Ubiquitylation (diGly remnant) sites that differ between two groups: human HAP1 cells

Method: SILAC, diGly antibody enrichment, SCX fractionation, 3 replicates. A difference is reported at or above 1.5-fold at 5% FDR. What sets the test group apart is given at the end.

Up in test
DNMT1 K586 – DNA (cytosine-5)-methyltransferase 1 [P26358]: 39x
DNMT1 K1094 – DNA (cytosine-5)-methyltransferase 1 [P26358]: 22x
DIAPH1 K802 – Protein diaphanous homolog 1 [O60610]: 11x
DNMT1 K928 – DNA (cytosine-5)-methyltransferase 1 [P26358]: 10x
DNMT1 K889 – DNA (cytosine-5)-methyltransferase 1 [P26358]: 9x
UHRF1 K303 – E3 ubiquitin-protein ligase UHRF1 [Q96T88]: 8.4x
DNMT1 K1572 – DNA (cytosine-5)-methyltransferase 1 [P26358]: 6.8x
CHAC1 K109 – Cation transport regulator-like protein 1 [A0A0C4DGX1]: 5.3x
UHRF1 K500 – E3 ubiquitin-protein ligase UHRF1 [Q96T88]: 4.8x
UHRF1 K306 – E3 ubiquitin-protein ligase UHRF1 [Q96T88]: 4.7x
RPL12 K48 – Large ribosomal subunit protein uL11 [P30050]: 3.9x
H3C15 K24 – Histone H3.2 [Q71DI3]: 3.4x

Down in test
CASC3 K185 – Protein CASC3 [O15234]: 9.3x
RSF1 K215 – Remodeling and spacing factor 1 [Q96T23]: 5.5x
PML K380 – Protein PML [P29590]: 3.2x
PML K394 – Protein PML [P29590]: 2.8x
NDUFB6 K49 – NADH dehydrogenase [ubiquinone] 1 beta subcomplex subunit 6 [O95139]: 2.8x

The two groups: azacytidine (4 h) vs cytidine (4 h). HAP1 is a near-haploid human cell line derived from the chronic myeloid leukemia line KBM-7. Azacytidine is a cytidine analogue used to treat myeloid leukemia. It is incorporated mainly into RNA, where it damages mRNA, and partly into DNA, where it traps the maintenance methyltransferase DNMT1. Cells received 5 µM azacytidine or the same dose of natural cytidine for 4 hours, and ubiquitin-modified peptides were enriched with an antibody against the diglycine remnant left on modified lysines.

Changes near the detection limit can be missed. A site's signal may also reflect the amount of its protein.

Most of the increases are at lysines of DNMT1 and its partner UHRF1. This fits DNMT1 becoming trapped on azacytosine-containing DNA and then being ubiquitylated and degraded. CHAC1, a transcriptional target of the integrated stress response, also gains signal; because site intensities were not corrected for protein levels, such rises can reflect more protein rather than more modification per molecule.